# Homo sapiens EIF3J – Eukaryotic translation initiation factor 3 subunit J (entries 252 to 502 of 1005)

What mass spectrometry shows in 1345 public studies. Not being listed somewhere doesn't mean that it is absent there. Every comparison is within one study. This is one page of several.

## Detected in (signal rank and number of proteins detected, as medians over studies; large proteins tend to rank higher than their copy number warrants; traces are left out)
H441 cells  #1200 of 7600 (3 studies, 980 to 1700)
iPSC-derived midbrain progenitor cells  #1100 of 6700 (1 study)
HEK293T cells  #960 of 5200 (47 studies, middle half 720 to 1300)
DKFZ-BT40 cells  #1000 of 5600 (1 study)
osteosarcoma cells  #1100 of 7100 (1 study)
NCI-H2030 cells  #1000 of 5600 (2 studies, 960 to 1000)
SW48 cells  #780 of 3400 (1 study)
liver sinusoidal endothelial cells  #1100 of 6800 (1 study)
germinal vesicle oocytes  #1100 of 6000 (1 study)
BT-549 cells  #1000 of 5900 (4 studies, 730 to 1400)
MKN cells  #640 of 2200 (1 study)
stratum corneum  #810 of 3500 (1 study)
trophectoderm stem cells  #740 of 3000 (1 study)
H226 cells  #760 of 3100 (1 study)
Huh7 cells (Homo sapiens with Severe acute respiratory syndrome coronavirus 2)  #1000 of 5900 (2 studies, 740 to 1300)
skin organoid epidermis  #1100 of 7100 (1 study)
microglia  #1200 of 7200 (1 study)
Huh7 cells (Homo sapiens with SARS coronavirus)  #1100 of 6500 (1 study)
A-498 cells  #1000 of 5300 (2 studies, 900 to 1100)
CCRF-CEM cells  #830 of 3600 (1 study)
HMy2.C1R cells  #1200 of 7700 (1 study)
NUGC cells  #660 of 2200 (1 study)
LX-2 cells  #1200 of 7300 (2 studies, 900 to 1500)
pancreatic cancer cells  #1100 of 6300 (3 studies, 300 to 2100)
HK-2 cells  #940 of 4600 (2 studies, 710 to 1200)
pancreatic cancer cell lines  #820 of 3500 (1 study)
Huh7 cells  #1200 of 6900 (13 studies, middle half 890 to 1400)
testis  #1100 of 5700 (1 study)
tumor interstitial fluid  #660 of 2200 (1 study)
brain endothelial cells  #1300 of 8500 (1 study)
tumor  #1100 of 6200 (1 study)
KBM-7 cells  #1200 of 7500 (1 study)
OVCAR-8 cells  #1100 of 6000 (3 studies, 890 to 1200)
Merkel cell carcinoma xenograft tumor (Homo sapiens with Mus musculus)  #1500 of 11000 (1 study)
ECRF24 cells  #810 of 3300 (1 study)
neuroblastoma cells  #560 of 1600 (3 studies, 440 to 760)
giant cell tumor of bone cells  #1200 of 7000 (1 study)
Caco-2 cells  #1000 of 5200 (5 studies, 520 to 1400)
dermal microvascular endothelial cells  #1200 of 6700 (2 studies, 1100 to 1300)
iPSC-derived neurons  #1200 of 6600 (5 studies, 840 to 2100)
OE33 cells  #960 of 4600 (2 studies, 850 to 1100)
urinary bladder  #960 of 4600 (1 study)
CD8+ CAR-T cells  #1100 of 6400 (1 study)
aortic endothelial cells  #1100 of 6100 (2 studies, 840 to 1400)
AML cells  #1100 of 6000 (3 studies, 1000 to 1700)
WM-266-4 cells  #710 of 2500 (1 study)
KARPAS-45 cells  #830 of 3400 (1 study)
RD cells  #1300 of 7700 (2 studies, 410 to 2100)
neuroepithelial stem cells  #820 of 3200 (1 study)
HPNE cells  #1000 of 4900 (1 study)
hTERT RPE-1 cells  #1200 of 7100 (3 studies, 1100 to 1600)
OECM-1 cells  #1200 of 6700 (1 study)
Huh7 xenograft tumor (Homo sapiens with Mus musculus)  #960 of 4400 (1 study)
QBI-293 cells  #1200 of 7000 (1 study)
HL-60 cells  #900 of 3800 (5 studies, 450 to 1100)
OCI cells  #780 of 2900 (1 study)
Huh1 cells  #1100 of 5900 (2 studies, 490 to 1700)
articular chondrocytes  #1200 of 7200 (1 study)
SU-DIPGXIII cells  #750 of 2600 (1 study)
LN-229 cells  #780 of 2900 (1 study)
Hs 578T cells  #1100 of 5600 (2 studies, 1100 to 1200)
SK-HEP-1 cells  #880 of 3600 (1 study)
induced pluripotent stem cells  #1200 of 7200 (19 studies, middle half 1100 to 1600)
TT cells  #1300 of 8100 (1 study)
RPTEC/TERT1 cells  #850 of 3300 (2 studies, 810 to 890)
mesenchymal stem cells  #1000 of 4800 (4 studies, 450 to 1200)
luminal progenitor cells  #1100 of 5800 (1 study)
LN-18 cells  #710 of 2300 (1 study)
OVSAHO cells  #1000 of 5000 (1 study)
midbrain organoids  #980 of 4400 (2 studies, 790 to 1200)
ovarian clear cell carcinoma cells  #1200 of 6100 (1 study)
ChiPS4 cells  #930 of 3900 (1 study)
HFFF-TERT fibroblasts (Homo sapiens with Human betaherpesvirus 5)  #1300 of 7000 (2 studies, 1000 to 1500)
AGS cells  #1100 of 5300 (3 studies, 980 to 1300)
Expi293F cells  #870 of 3400 (1 study)
tear fluid  #830 of 3100 (4 studies, 740 to 1500)
A549 cells (Homo sapiens with Severe acute respiratory syndrome coronavirus 2)  #960 of 4100 (4 studies, 660 to 1000)
metastatic pancreatic ductal adenocarcinoma tumor  #1300 of 7000 (1 study)
LOUCY cells  #910 of 3600 (1 study)
colon goblet cells  #1200 of 6800 (1 study)
SK-MEL-2 cells  #1200 of 6600 (1 study)
kidney endothelial cells  #1400 of 8500 (1 study)
intrahepatic cholangiocarcinoma cell lines  #780 of 2700 (1 study)
A673 cells  #1200 of 5900 (2 studies, 570 to 1800)
oral squamous cell carcinoma  #1000 of 4600 (1 study)
GSC456 glioblastoma stem cells  #1300 of 7000 (1 study)
NCI-H23 cells  #1100 of 5400 (2 studies, 830 to 1400)
pancreatic stellate cells  #780 of 2600 (2 studies, 580 to 990)
H1975 cells  #840 of 3000 (1 study)
bladder cancer cell lines  #1100 of 4900 (1 study)
pluripotent stem cell-derived neurons  #980 of 4100 (1 study)
naive B cells  #880 of 3300 (2 studies, 630 to 1100)
BJ-5ta cells  #1200 of 6400 (1 study)
VL-17A cells  #1200 of 6100 (1 study)
glioblastoma cells  #1100 of 5000 (6 studies, 750 to 1200)
SW1463 cells  #1400 of 8600 (1 study)
NCI-H292 cells  #1200 of 6000 (1 study)
jejunal enteroids  #1300 of 6700 (1 study)
transplanted colon organoids  #1100 of 4700 (1 study)
oocytes  #680 of 1900 (1 study)
dorsolateral prefrontal cortex  #830 of 2800 (1 study)
granulosa cells  #990 of 4000 (4 studies, 460 to 1500)
triple-negative breast cancer cells  #740 of 2300 (1 study)
pluripotent stem cells  #1200 of 5600 (1 study)
ES-2 cells  #1100 of 4800 (1 study)
NCI-H1568 cells  #1300 of 7200 (1 study)
lung endothelial cells  #1500 of 8500 (1 study)
SU.86.86 cells  #1400 of 7900 (1 study)
ALL-SIL cells  #910 of 3300 (1 study)
neurons  #1200 of 5800 (1 study)
UM-UC-3 cells  #1000 of 4100 (2 studies, 880 to 1200)
bone marrow leukemic blasts  #740 of 2200 (1 study)
RMG-1 cells  #800 of 2500 (1 study)
MDA-MB-231 cells  #1100 of 4500 (37 studies, middle half 730 to 1400)
red blood cells  #460 of 840 (3 studies, 410 to 530)
synovial fibroblasts  #1000 of 4100 (2 studies, 360 to 1700)
bone marrow reticulocytes  #670 of 1700 (1 study)
NCI-H1975 cells  #1200 of 5500 (2 studies, 890 to 1500)
IMR-32 cells  #900 of 3200 (1 study)
keratinocytes  #1000 of 4100 (6 studies, 880 to 1800)
SK-N-SH cells (Homo sapiens with Severe acute respiratory syndrome coronavirus 2)  #1100 of 4600 (1 study)
DKFZ-BT66 cells  #1200 of 5700 (1 study)
NBL-S cells  #1000 of 3900 (1 study)
A549-ACE2 cells (Homo sapiens with Severe acute respiratory syndrome coronavirus 2)  #1200 of 5700 (3 studies, 1100 to 1200)
Burkitt lymphoma tumor  #1100 of 4900 (1 study)
MUTZ-3 cells  #1000 of 4200 (1 study)
colorectal cancer organoids  #1100 of 4600 (4 studies, 720 to 2000)
colorectal adenoma  #1200 of 5200 (2 studies, 820 to 1500)
NT2-D1 cells  #1100 of 4800 (1 study)
pericytes (Homo sapiens with Severe acute respiratory syndrome coronavirus 2)  #1300 of 6500 (1 study)
MDA-MB-468 cells  #1200 of 5600 (5 studies, 800 to 1600)
blood outgrowth endothelial cells  #1500 of 8300 (1 study)
chorionic villus  #420 of 680 (1 study)
BxPC-3 cells  #940 of 3300 (3 studies, 790 to 950)
induced neurons  #1200 of 5900 (5 studies, 780 to 1600)
HBEC3-KT cells  #1100 of 4600 (1 study)
Huh7 cells (Homo sapiens with MERS coronavirus)  #1300 of 6900 (1 study)
prostate cancer organoids  #1400 of 7100 (1 study)
SK-MEL-28 cells  #1400 of 7000 (2 studies, 1100 to 1600)
PEER cells  #950 of 3400 (1 study)
SiHa cells  #620 of 1400 (1 study)
fibroblasts (Homo sapiens with Murine respirovirus)  #1400 of 7300 (1 study)
SK-MEL-239 cells  #1100 of 4700 (1 study)
A549 cells (Homo sapiens with Influenza B virus)  #1200 of 5300 (1 study)
PNT1A cells  #1200 of 5300 (1 study)
liver endothelial cells  #1500 of 8400 (1 study)
bone marrow stromal cells  #880 of 2800 (2 studies, 800 to 950)
iPSC-derived dopaminergic neurons  #1600 of 8800 (1 study)
brain microvascular endothelial cells  #1200 of 4900 (5 studies, 820 to 1300)
THP-1 cells (Homo sapiens with Mycobacterium marinum)  #920 of 3100 (1 study)
CHLA-266 cells  #870 of 2700 (1 study)
bronchial epithelial cells  #1100 of 4600 (2 studies, 1100 to 1200)
umbilical cord blood  #780 of 2200 (1 study)
MOLT-16 cells  #970 of 3400 (1 study)
cardiac endothelial cells  #1500 of 8400 (1 study)
pancreatic neuroendocrine neoplasm  #1400 of 7000 (1 study)
PC-3 and PC-3M cells  #860 of 2600 (1 study)
A549-ACE2 cells (Homo sapiens with Severe acute respiratory syndrome-related coronavirus)  #1300 of 5700 (1 study)
endothelial colony forming cells  #1500 of 8300 (1 study)
NB4 cells  #1200 of 4900 (2 studies, 620 to 1700)
ACHN cells  #990 of 3400 (1 study)
LM2 cells  #1400 of 7400 (1 study)
stem cell-derived cerebral organoids  #1300 of 5600 (1 study)
A549-ACE2 cells  #1300 of 5700 (3 studies, 1100 to 1400)
placenta  #680 of 1600 (1 study)
double-positive cells  #1300 of 5800 (1 study)
tumor pericytes  #1300 of 5600 (1 study)
KGN cells  #1100 of 4100 (3 studies, 690 to 1400)
HPAF-II cells  #1100 of 3800 (2 studies, 980 to 1100)
N/TERT keratinocytes  #1200 of 4700 (1 study)
coronary artery endothelial cells  #1100 of 3900 (4 studies, 580 to 1500)
HCT116 cells  #1200 of 5100 (34 studies, middle half 1000 to 1500)
LGG275 astrocytoma cells  #1200 of 5300 (1 study)
stem cell-derived cardiomyocyte aggregates  #1100 of 4000 (1 study)
SK-N-BE(2)-C cells  #1200 of 4700 (1 study)
CD4+ T cells  #1200 of 5200 (4 studies, 1100 to 4100)
dental pulp stem cells  #1100 of 4400 (1 study)
HFE cells  #710 of 1700 (1 study)
P12-ICHIKAWA cells  #1000 of 3300 (1 study)
choroid plexus organoids  #1400 of 6300 (1 study)
breast cell lines  #840 of 2300 (1 study)
ovarian tumor  #1500 of 7300 (3 studies, 1400 to 1800)
Caki-2 cells  #1000 of 3300 (1 study)
iPSC-derived cardioids  #1200 of 4600 (1 study)
H4 neuroglioma cells  #1000 of 3500 (1 study)
EGI-1 cells  #1300 of 5800 (1 study)
MCF-7 cells  #1200 of 4400 (34 studies, middle half 760 to 1300)
MKL-1 cells (Homo sapiens with Merkel cell polyomavirus)  #1100 of 3900 (1 study)
osteoblasts  #1500 of 7100 (1 study)
Patu-T cells  #920 of 2800 (1 study)
valve interstitial cells  #1500 of 7600 (1 study)
patient-derived glioblastoma cells  #1100 of 4100 (1 study)
pancreatic duct-like organoids  #1300 of 5200 (2 studies, 920 to 1600)
umbilical vein endothelial cells  #1100 of 4100 (6 studies, 590 to 1900)
VM-Cub-1 cells  #870 of 2400 (1 study)
1BR3-hTERT cells  #1500 of 7400 (1 study)
AsPC-1 cells  #1100 of 4000 (3 studies, 1100 to 1200)
renal proximal tubular epithelial cells  #1600 of 7500 (1 study)
colon organoids  #1000 of 3300 (3 studies, 970 to 1800)
pericytes (Homo sapiens with Human immunodeficiency virus 1 with Severe acute respiratory syndrome coronavirus 2)  #1400 of 6500 (1 study)
HT-1080 cells  #1300 of 5000 (5 studies, 680 to 2000)
low-grade serous ovarian carcinoma cell lines  #1300 of 5500 (1 study)
acute myeloid leukemia cells  #1200 of 4300 (1 study)
renal proximal tubular epithelial cells (Homo sapiens with BK polyomavirus)  #1600 of 7500 (1 study)
22Rv1 cells  #1300 of 5100 (8 studies, middle half 930 to 1600)
Huh-7 Lunet cells  #940 of 2700 (1 study)
skeletal muscle fibers  #840 of 2200 (7 studies, 650 to 1600)
breast  #1400 of 5900 (3 studies, 1100 to 2300)
RCC4 cells  #1400 of 6300 (1 study)
293T cells  #1300 of 5400 (2 studies, 1100 to 1600)
WaGa cells (Homo sapiens with Merkel cell polyomavirus)  #1200 of 4200 (1 study)
2-cell embryo  #1400 of 6100 (1 study)
bronchial epithelial cells (Homo sapiens with Severe acute respiratory syndrome-related coronavirus)  #1300 of 5400 (1 study)
cervical squamous cell carcinoma cells  #1500 of 6300 (1 study)
WPMY-1 cells  #1000 of 3100 (1 study)
lung microvascular endothelial cells  #1200 of 4600 (1 study)
OMM2.5 cells  #1100 of 3400 (1 study)
activated CD4+ T cells  #1100 of 3400 (1 study)
colon cancer cells  #1400 of 6100 (1 study)
jejunal enterocytes  #1500 of 6200 (1 study)
Calu-3 cells (Homo sapiens with Severe acute respiratory syndrome coronavirus 2)  #1600 of 7400 (4 studies, 1400 to 2300)
EA.hy926 cells  #1600 of 7900 (2 studies, 1600 to 1700)
MNT-1 cells  #1400 of 5800 (2 studies, 600 to 2200)
peripheral blood leukemia cells  #1400 of 5600 (3 studies, 1300 to 1600)
SUIT-2 cells  #890 of 2300 (2 studies, 760 to 1000)
bronchial epithelial cells (Homo sapiens with Severe acute respiratory syndrome coronavirus 2)  #1400 of 5400 (1 study)
premotor cortex  #1100 of 3700 (1 study)
NLF cells  #1100 of 3600 (1 study)
memory T cells  #1400 of 5500 (1 study)
liver metastasis  #1600 of 7000 (1 study)
pancreatic tumor epithelium  #1100 of 3200 (1 study)
CD34+ hematopoietic stem/progenitor cells  #1600 of 7000 (1 study)
thymus  #1000 of 3100 (1 study)
jejunal mucosa  #1500 of 6400 (1 study)
bone marrow mesenchymal progenitor cells  #1100 of 3500 (1 study)
pelvis  #1400 of 5400 (1 study)
fibroblasts  #1400 of 5700 (6 studies, 750 to 2200)
frontal lobe  #1000 of 3000 (1 study)
BE(2)-C cells  #1400 of 5400 (2 studies, 1200 to 1600)
dermal fibroblasts  #1400 of 5300 (10 studies, middle half 990 to 1800)
MRC-5 cells  #1300 of 4700 (2 studies, 710 to 1900)
CD34+ bone marrow cells  #1200 of 4100 (1 study)
patient-derived tumoroids  #1600 of 6600 (1 study)
stem cell-derived islets  #1300 of 4700 (1 study)
platelets  #1100 of 3500 (3 studies, 1000 to 1800)
neutrophils  #1200 of 4100 (2 studies, 1100 to 1400)
liver spheroids  #1500 of 5900 (1 study)
glioblastoma tumor  #1100 of 3100 (1 study)
OKF6/TERT1 cells  #1200 of 4100 (1 study)
cartilage chondrocytes  #1100 of 3100 (1 study)
alveolar type 2 epithelial cells  #990 of 2600 (1 study)